**CFC21_106665 (Bifunctional inhibitor/plant lipid transfer protein/seed storage helical domain-containing protein) in Triticum aestivum**

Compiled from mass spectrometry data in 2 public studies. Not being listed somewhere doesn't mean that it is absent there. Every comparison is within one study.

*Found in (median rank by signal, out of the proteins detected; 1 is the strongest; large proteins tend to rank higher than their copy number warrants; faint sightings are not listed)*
  sourdough (microbial community with Triticum aestivum)  #7 of 2500 (1 study)
  wheat flour  #11 of 1900 (1 study)
  sourdough bread (microbial community with Triticum aestivum)  #11 of 1800 (1 study)
  yeast bread (Triticum aestivum with Saccharomyces cerevisiae)  #11 of 1400 (1 study)

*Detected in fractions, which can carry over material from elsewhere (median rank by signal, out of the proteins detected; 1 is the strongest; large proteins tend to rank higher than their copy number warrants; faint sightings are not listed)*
  grain, chloroform-methanol extract  #5 of 85 (1 study)